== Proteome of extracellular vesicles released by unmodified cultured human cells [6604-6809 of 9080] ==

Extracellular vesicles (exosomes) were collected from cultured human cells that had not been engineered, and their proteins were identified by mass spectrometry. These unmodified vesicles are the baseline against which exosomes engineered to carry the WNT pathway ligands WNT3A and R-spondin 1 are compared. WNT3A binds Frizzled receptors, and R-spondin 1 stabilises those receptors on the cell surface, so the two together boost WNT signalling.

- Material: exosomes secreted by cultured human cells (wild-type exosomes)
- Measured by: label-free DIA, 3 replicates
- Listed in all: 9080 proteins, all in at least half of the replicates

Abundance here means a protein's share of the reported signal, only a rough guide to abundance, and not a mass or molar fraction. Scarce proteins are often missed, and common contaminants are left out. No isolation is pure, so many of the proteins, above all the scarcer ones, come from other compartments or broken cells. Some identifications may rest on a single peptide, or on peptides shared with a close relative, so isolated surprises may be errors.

- Adiponectin receptor protein 1 (ADIPOR1): 4.4 ppm, usual location: cell membrane
- RWD domain-containing protein 4 (RWDD4): 4.4 ppm
- Trifunctional enzyme subunit beta, mitochondrial (HADHB): 4.4 ppm, usual location: mitochondrion and endoplasmic reticulum
- Non-structural maintenance of chromosomes element 1 homolog (NSMCE1): 4.4 ppm, usual location: nucleus and chromosome
- Male-enhanced antigen 1 (MEA1): 4.4 ppm
- Deformed epidermal autoregulatory factor 1 homolog (DEAF1): 4.4 ppm, usual location: nucleus and cytoplasm
- Upstream stimulatory factor 1 (USF1): 4.4 ppm, usual location: nucleus
- RAC-gamma serine/threonine-protein kinase (AKT3): 4.4 ppm, usual location: nucleus and cytoplasm
- Protein PAXX (PAXX): 4.4 ppm, usual location: nucleus and chromosome
- Monofunctional C1-tetrahydrofolate synthase, mitochondrial (MTHFD1L): 4.4 ppm, usual location: mitochondrion
- RCC1-like G exchanging factor-like protein (RCC1L): 4.4 ppm, usual location: mitochondrion
- Mitochondrial fission regulator 1 (MTFR1): 4.4 ppm, usual location: mitochondrion
- Ubiquitin carboxyl-terminal hydrolase 54 (USP54): 4.4 ppm
- snRNA-activating protein complex subunit 2 (SNAPC2): 4.4 ppm, usual location: nucleus
- E3 ubiquitin-protein ligase pellino homolog 3 (PELI3): 4.4 ppm
- Disabled homolog 2 (DAB2): 4.4 ppm, usual location: cytoplasm and cytoplasmic vesicle
- Probable ATP-dependent RNA helicase DDX52 (DDX52): 4.4 ppm, usual location: nucleus and nucleolus
- NADH dehydrogenase [ubiquinone] iron-sulfur protein 5 (NDUFS5): 4.4 ppm, usual location: mitochondrion
- Retinol dehydrogenase 10 (RDH10): 4.4 ppm, usual location: microsome membrane and endoplasmic reticulum
- Ras-related protein Rab-27B (RAB27B): 4.4 ppm, usual location: membrane and late endosome
- Zinc finger CCCH domain-containing protein 18 (ZC3H18): 4.4 ppm, usual location: nucleus
- BTB/POZ domain-containing protein 2 (BTBD2): 4.4 ppm, usual location: cytoplasm
- Ethanolamine kinase 1 (ETNK1): 4.4 ppm, usual location: cytoplasm
- MOB kinase activator 1A (MOB1A): 4.4 ppm
- Acetylcholinesterase (ACHE): 4.4 ppm, usual location: synapse and secreted
- Bone morphogenetic protein receptor type-2 (BMPR2): 4.4 ppm, usual location: cell membrane
- Phospholipid-transporting ATPase ABCA1 (ABCA1): 4.4 ppm, usual location: cell membrane and endosome
- Short/branched chain specific acyl-CoA dehydrogenase, mitochondrial (ACADSB): 4.4 ppm, usual location: mitochondrion
- U7 snRNA-associated Sm-like protein LSm11 (LSM11): 4.4 ppm, usual location: nucleus
- F-box/WD repeat-containing protein 7 (FBXW7): 4.4 ppm, usual location: nucleus and nucleoplasm
- Protein CBFA2T2 (CBFA2T2): 4.4 ppm, usual location: nucleus
- E3 ubiquitin-protein ligase makorin-1 (MKRN1): 4.4 ppm
- Nectin-1 (NECTIN1): 4.4 ppm, usual location: cell membrane and cell junction
- Bublin coiled-coil protein (BBLN): 4.4 ppm, usual location: cell junction and cytoplasm
- Telomerase-binding protein EST1A (SMG6): 4.4 ppm, usual location: nucleus and nucleolus
- Zinc finger protein neuro-d4 (DPF1): 4.4 ppm, usual location: cytoplasm and nucleus
- NK-tumor recognition protein (NKTR): 4.4 ppm, usual location: cell membrane
- Coiled-coil domain-containing protein 92 (CCDC92): 4.4 ppm, usual location: cytoplasm and cytoskeleton
- Equilibrative nucleoside transporter 3 (SLC29A3): 4.4 ppm, usual location: lysosome and late endosome membrane
- Trinucleotide repeat-containing gene 6A protein (TNRC6A): 4.4 ppm, usual location: cytoplasm and p-body
- Mitochondrial import inner membrane translocase subunit Tim29 (TIMM29): 4.4 ppm, usual location: mitochondrion
- Tyrosine-protein phosphatase non-receptor type substrate 1 (SIRPA): 4.4 ppm, usual location: membrane
- Dephospho-CoA kinase domain-containing protein (DCAKD): 4.4 ppm
- Muscleblind-like protein 3 (MBNL3): 4.4 ppm, usual location: nucleus and cytoplasm
- Urokinase-type plasminogen activator (PLAU): 4.4 ppm, usual location: secreted
- Sorting nexin-10 (SNX10): 4.4 ppm, usual location: cytoplasm and endosome membrane
- Isoaspartyl peptidase/L-asparaginase (ASRGL1): 4.3 ppm, usual location: cytoplasm
- Anaphase-promoting complex subunit 13 (ANAPC13): 4.3 ppm, usual location: nucleus
- Erlin-2 (ERLIN2): 4.3 ppm, usual location: endoplasmic reticulum
- Hypermethylated in cancer 2 protein (HIC2): 4.3 ppm, usual location: nucleus
- Transmembrane protein 161A (TMEM161A): 4.3 ppm, usual location: membrane
- Activin receptor type-1B (ACVR1B): 4.3 ppm, usual location: cell membrane
- Retinoic acid receptor RXR-alpha (RXRA): 4.3 ppm, usual location: nucleus and cytoplasm
- Zinc finger protein 800 (ZNF800): 4.3 ppm, usual location: nucleus
- 5'-AMP-activated protein kinase subunit gamma-2 (PRKAG2): 4.3 ppm
- SH2 domain-containing protein 5 (SH2D5): 4.3 ppm, usual location: postsynaptic density
- Zinc finger protein 44 (ZNF44): 4.3 ppm, usual location: nucleus
- N-acylethanolamine-hydrolyzing acid amidase (NAAA): 4.3 ppm, usual location: lysosome and membrane
- Transmembrane protein 181 (TMEM181): 4.3 ppm, usual location: membrane
- E3 SUMO-protein ligase CBX4 (CBX4): 4.3 ppm, usual location: nucleus
- Ecto-NOX disulfide-thiol exchanger 2 (ENOX2): 4.3 ppm, usual location: cell membrane and secreted
- Pleckstrin homology domain-containing family H member 1 (PLEKHH1): 4.3 ppm
- Regulator of G-protein signaling 20 (RGS20): 4.3 ppm, usual location: membrane and nucleus
- Target of rapamycin complex 2 subunit MAPKAP1 (MAPKAP1): 4.3 ppm, usual location: cell membrane and endoplasmic reticulum
- Low density lipoprotein receptor adapter protein 1 (LDLRAP1): 4.3 ppm, usual location: cytoplasm
- Trifunctional enzyme subunit alpha, mitochondrial (HADHA): 4.3 ppm, usual location: mitochondrion
- Divergent protein kinase domain 1B (DIPK1B): 4.3 ppm, usual location: endoplasmic reticulum
- Small ribosomal subunit protein mS25 (MRPS25): 4.3 ppm, usual location: mitochondrion
- Glutamate receptor ionotropic, delta-2 (GRID2): 4.3 ppm, usual location: postsynaptic cell membrane
- Endonuclease 8-like 2 (NEIL2): 4.3 ppm, usual location: nucleus
- E3 ubiquitin-protein ligase MARCHF6 (MARCHF6): 4.3 ppm, usual location: endoplasmic reticulum
- Large ribosomal subunit protein uL23m (MRPL23): 4.3 ppm, usual location: mitochondrion
- Periphilin-1 (PPHLN1): 4.3 ppm, usual location: nucleus and cytoplasm
- Alpha-parvin (PARVA): 4.3 ppm, usual location: cell junction and focal adhesion
- Melanoma-associated antigen 10 (MAGEA10): 4.3 ppm, usual location: nucleus
- ADP-ribosylation factor-binding protein GGA1 (GGA1): 4.3 ppm, usual location: Golgi and endosome membrane
- Rap1 GTPase-activating protein 2 (RAP1GAP2): 4.3 ppm, usual location: cytoplasm and perinuclear region
- E3 ubiquitin-protein ligase TRIM23 (TRIM23): 4.3 ppm, usual location: cytoplasm and endomembrane system
- Retinitis pigmentosa 9 protein (RP9): 4.3 ppm, usual location: nucleus
- PILR alpha-associated neural protein (PIANP): 4.3 ppm, usual location: membrane
- GPI-anchor transamidase component PIGS (PIGS): 4.3 ppm, usual location: endoplasmic reticulum
- Ceruloplasmin (CP): 4.3 ppm, usual location: secreted
- Zinc finger protein 816 (ZNF816): 4.3 ppm, usual location: nucleus
- Spermatogenesis-associated protein 2-like protein (SPATA2L): 4.3 ppm
- Small ribosomal subunit protein mS27 (MRPS27): 4.3 ppm, usual location: cytoplasm and mitochondrion
- Mitochondrial enolase superfamily member 1 (ENOSF1): 4.3 ppm, usual location: mitochondrion
- Protein eva-1 homolog B (EVA1B): 4.3 ppm, usual location: membrane
- Sodium-coupled neutral amino acid symporter 1 (SLC38A1): 4.3 ppm, usual location: cell membrane
- Protein lin-7 homolog B (LIN7B): 4.2 ppm, usual location: cell membrane and basolateral cell membrane
- FERM domain-containing protein 6 (FRMD6): 4.2 ppm, usual location: cytoplasm and cell membrane
- Leucine-rich repeat and calponin homology domain-containing protein 4 (LRCH4): 4.2 ppm, usual location: cell membrane
- Insulin-like growth factor-binding protein 5 (IGFBP5): 4.2 ppm, usual location: secreted and cytoplasm
- CST complex subunit STN1 (STN1): 4.2 ppm, usual location: nucleus and chromosome
- Protein kinase C theta type (PRKCQ): 4.2 ppm, usual location: cytoplasm and cell membrane
- Transmembrane protein 248 (TMEM248): 4.2 ppm, usual location: membrane
- Bromodomain and WD repeat-containing protein 1 (BRWD1): 4.2 ppm, usual location: cytoplasm and nucleus
- Inositol polyphosphate 5-phosphatase K (INPP5K): 4.2 ppm, usual location: endoplasmic reticulum and cytoplasm
- Zinc finger protein 609 (ZNF609): 4.2 ppm, usual location: nucleus
- Cingulin (CGN): 4.2 ppm, usual location: cell junction and tight junction
- ER membrane protein complex subunit 9 (EMC9): 4.2 ppm, usual location: endoplasmic reticulum
- Dolichyl-diphosphooligosaccharide--protein glycosyltransferase subunit STT3A (STT3A): 4.2 ppm, usual location: endoplasmic reticulum
- BTB/POZ domain-containing adapter for CUL3-mediated RhoA degradation protein 3 (KCTD10): 4.2 ppm, usual location: nucleus
- F-box DNA helicase 1 (FBH1): 4.2 ppm, usual location: nucleus and chromosome
- tRNA N(3)-cytidine methyltransferase METTL6 (METTL6): 4.2 ppm, usual location: cytoplasm and nucleus
- Astrocytic phosphoprotein PEA-15 (PEA15): 4.2 ppm, usual location: cytoplasm
- F-box only protein 46 (FBXO46): 4.2 ppm
- Fibroblast growth factor receptor-like 1 (FGFRL1): 4.2 ppm, usual location: membrane
- 5'-nucleotidase domain-containing protein 3 (NT5DC3): 4.2 ppm
- FGGY carbohydrate kinase domain-containing protein (FGGY): 4.2 ppm
- Sesquipedalian-1 (PHETA1): 4.2 ppm, usual location: early endosome and recycling endosome
- Ran guanine nucleotide release factor (RANGRF): 4.2 ppm, usual location: nucleus and cytoplasm
- Mitogen-activated protein kinase kinase kinase 15 (MAP3K15): 4.2 ppm
- WW domain binding protein VOPP1 (VOPP1): 4.2 ppm, usual location: cytoplasmic vesicle membrane and late endosome membrane
- Mitogen-activated protein kinase kinase kinase kinase 3 (MAP4K3): 4.2 ppm
- COUP transcription factor 2 (NR2F2): 4.2 ppm, usual location: nucleus
- BTB/POZ domain-containing protein KCTD17 (KCTD17): 4.2 ppm, usual location: cytoplasm
- DnaJ homolog subfamily A member 3, mitochondrial (DNAJA3): 4.2 ppm, usual location: mitochondrion and cytoplasm
- Ras-related protein Rab-27A (RAB27A): 4.2 ppm, usual location: membrane and melanosome
- Integrin alpha-8 (ITGA8): 4.2 ppm, usual location: membrane and cell membrane
- ER degradation-enhancing alpha-mannosidase-like protein 1 (EDEM1): 4.2 ppm, usual location: endoplasmic reticulum
- Metalloreductase STEAP2 (STEAP2): 4.2 ppm, usual location: endosome membrane and cell membrane
- Unconventional myosin-X (MYO10): 4.2 ppm, usual location: cytoplasm and cytosol
- Fucose mutarotase (FUOM): 4.2 ppm
- 3-keto-steroid reductase/17-beta-hydroxysteroid dehydrogenase 7 (HSD17B7): 4.2 ppm, usual location: endoplasmic reticulum
- Signal peptidase complex subunit 2 (SPCS2): 4.2 ppm, usual location: endoplasmic reticulum
- Zinc finger protein 709 (ZNF709): 4.2 ppm, usual location: nucleus
- Protease-associated domain-containing protein 1 (PRADC1): 4.2 ppm, usual location: secreted
- Protein FAM200C (FAM200C): 4.2 ppm
- E3 ubiquitin-protein ligase CBL-B (CBLB): 4.2 ppm, usual location: cytoplasm
- Slit homolog 1 protein (SLIT1): 4.2 ppm, usual location: secreted
- Phosphatidylinositol 4,5-bisphosphate 5-phosphatase A (INPP5J): 4.2 ppm, usual location: cytoplasm
- Protein inturned (INTU): 4.2 ppm, usual location: cytoplasm and cell surface
- Putative E3 ubiquitin-protein ligase UNKL (UNKL): 4.1 ppm, usual location: cytoplasm and nucleus
- 14-3-3 protein sigma (SFN): 4.1 ppm, usual location: cytoplasm and nucleus
- Bone morphogenetic protein receptor type-1A (BMPR1A): 4.1 ppm, usual location: cell membrane and cell surface
- Ras association domain-containing protein 4 (RASSF4): 4.1 ppm
- Tumor protein D53 (TPD52L1): 4.1 ppm
- Probable RNA-binding protein 23 (RBM23): 4.1 ppm, usual location: nucleus
- Cytochrome b-c1 complex subunit 7 (UQCRB): 4.1 ppm, usual location: mitochondrion
- Kelch repeat and BTB domain-containing protein 4 (KBTBD4): 4.1 ppm
- Zinc finger protein 738 (ZNF738): 4.1 ppm, usual location: nucleus
- Probable glutathione peroxidase 8 (GPX8): 4.1 ppm, usual location: membrane
- Tumor necrosis factor receptor superfamily member 11B (TNFRSF11B): 4.1 ppm, usual location: secreted
- Beta-1,4-mannosyl-glycoprotein 4-beta-N-acetylglucosaminyltransferase (MGAT3): 4.1 ppm, usual location: Golgi
- Adaptin ear-binding coat-associated protein 2 (NECAP2): 4.1 ppm, usual location: cytoplasmic vesicle and clathrin-coated vesicle membrane
- Beta-1,4-galactosyltransferase 6 (B4GALT6): 4.1 ppm, usual location: Golgi
- Transmembrane protein 183A (TMEM183A): 4.1 ppm, usual location: membrane
- N-sulphoglucosamine sulphohydrolase (SGSH): 4.1 ppm, usual location: lysosome
- Calsyntenin-2 (CLSTN2): 4.1 ppm, usual location: postsynaptic cell membrane and endoplasmic reticulum
- YTH domain-containing protein 1 (YTHDC1): 4.1 ppm, usual location: nucleus
- Centrosomal protein POC5 (POC5): 4.1 ppm, usual location: cytoplasm and cytoskeleton
- Lysocardiolipin acyltransferase 1 (LCLAT1): 4.1 ppm, usual location: endoplasmic reticulum
- Tetratricopeptide repeat protein 39A (TTC39A): 4.1 ppm
- Xyloside xylosyltransferase 1 (XXYLT1): 4.1 ppm, usual location: endoplasmic reticulum
- Probable E3 ubiquitin-protein ligase MID2 (MID2): 4.1 ppm, usual location: cytoplasm and cytoskeleton
- ATP synthase mitochondrial F1 complex assembly factor 2 (ATPAF2): 4.1 ppm, usual location: mitochondrion
- Broad substrate specificity ATP-binding cassette transporter ABCG2 (ABCG2): 4.1 ppm, usual location: cell membrane and apical cell membrane
- TRAF-interacting protein with FHA domain-containing protein A (TIFA): 4.1 ppm, usual location: cytoplasm
- Fibroblast growth factor 9 (FGF9): 4.1 ppm, usual location: secreted
- Protein FAM193B (FAM193B): 4.1 ppm, usual location: cytoplasm and nucleus
- Protein MAK16 homolog (MAK16): 4.1 ppm, usual location: nucleus and nucleolus
- Neurexophilin-4 (NXPH4): 4.1 ppm, usual location: secreted
- Golgi SNAP receptor complex member 2 (GOSR2): 4.1 ppm, usual location: Golgi and endoplasmic reticulum
- Presenilin-2 (PSEN2): 4.1 ppm, usual location: endoplasmic reticulum and Golgi
- Tripartite motif-containing protein 46 (TRIM46): 4.1 ppm, usual location: cell projection and axon
- 5'-nucleotidase (NT5E): 4.1 ppm, usual location: cell membrane
- Kinesin-like protein KIF20B (KIF20B): 4.1 ppm, usual location: nucleus and cytoplasm
- Kelch-like protein 13 (KLHL13): 4.1 ppm
- 1-aminocyclopropane-1-carboxylate synthase-like protein 1 (ACCS): 4.1 ppm
- Glycerophosphodiester phosphodiesterase 1 (GDE1): 4.1 ppm, usual location: cell membrane and cytoplasmic vesicle membrane
- Glutamate receptor ionotropic, delta-1 (GRID1): 4.1 ppm, usual location: postsynaptic cell membrane
- Zinc finger protein 14 (ZNF14): 4.1 ppm, usual location: nucleus
- Protein DBF4 homolog B (DBF4B): 4.1 ppm, usual location: nucleus
- YTH domain-containing family protein 3 (YTHDF3): 4 ppm, usual location: cytoplasm and cytosol
- E3 ubiquitin-protein ligase HECW2 (HECW2): 4 ppm, usual location: cytoplasm and cytoskeleton
- Ceramide-1-phosphate transfer protein (CPTP): 4 ppm, usual location: cytoplasm and cytosol
- Serum paraoxonase/arylesterase 2 (PON2): 4 ppm, usual location: membrane
- Cell division control protein 6 homolog (CDC6): 4 ppm, usual location: nucleus and cytoplasm
- PR domain-containing protein 11 (PRDM11): 4 ppm, usual location: nucleus and cytoplasm
- Rho-related BTB domain-containing protein 3 (RHOBTB3): 4 ppm, usual location: Golgi
- GPI-anchor transamidase component PIGT (PIGT): 4 ppm, usual location: endoplasmic reticulum
- Activin receptor type-2A (ACVR2A): 4 ppm, usual location: cell membrane
- Centrosomal protein of 44 kDa (CEP44): 4 ppm, usual location: cytoplasm and cytoskeleton
- Polypeptide N-acetylgalactosaminyltransferase 6 (GALNT6): 4 ppm, usual location: Golgi
- tRNA-dihydrouridine(20a/20b) synthase [NAD(P)+]-like (DUS4L): 4 ppm
- Zinc finger and BTB domain-containing protein 34 (ZBTB34): 4 ppm, usual location: nucleus
- Disrupted in schizophrenia 1 protein (DISC1): 4 ppm, usual location: cytoplasm and cytoskeleton
- Melanoregulin (MREG): 4 ppm, usual location: apical cell membrane and melanosome membrane
- Cytosolic 5'-nucleotidase 1A (NT5C1A): 4 ppm, usual location: cytoplasm
- Bcl-2-binding component 3, isoforms 1/2 (BBC3): 4 ppm, usual location: mitochondrion
- Uridine diphosphate glucose pyrophosphatase NUDT22 (NUDT22): 4 ppm
- Zinc finger protein 1 homolog (ZFP1): 4 ppm, usual location: nucleus
- 40S small subunit processome assembly factor 1 (FSAF1): 4 ppm, usual location: chromosome and nucleus
- Nicotinamide riboside kinase 1 (NMRK1): 4 ppm
- Ubiquitin-like protein 7 (UBL7): 4 ppm
- Protein Smaug homolog 1 (SAMD4A): 4 ppm, usual location: cytoplasm and cell projection
- Homeobox protein Meis2 (MEIS2): 4 ppm, usual location: nucleus and cytoplasm
- STARD3 N-terminal-like protein (STARD3NL): 4 ppm, usual location: late endosome membrane
- Zinc finger protein 536 (ZNF536): 4 ppm, usual location: nucleus
- Coiled-coil domain-containing protein 25 (CCDC25): 4 ppm, usual location: cell membrane and endomembrane system
- Kynurenine--oxoglutarate transaminase 1 (KYAT1): 4 ppm, usual location: cytoplasm and cytosol
- Coiled-coil domain-containing protein 138 (CCDC138): 4 ppm
- Adenylosuccinate synthetase isozyme 1 (ADSS1): 4 ppm, usual location: cytoplasm
- Ribonuclease 3 (DROSHA): 4 ppm, usual location: nucleus and nucleolus
- Fanconi anemia group E protein (FANCE): 4 ppm, usual location: nucleus
- Solute carrier family 35 member F6 (SLC35F6): 4 ppm, usual location: mitochondrion and lysosome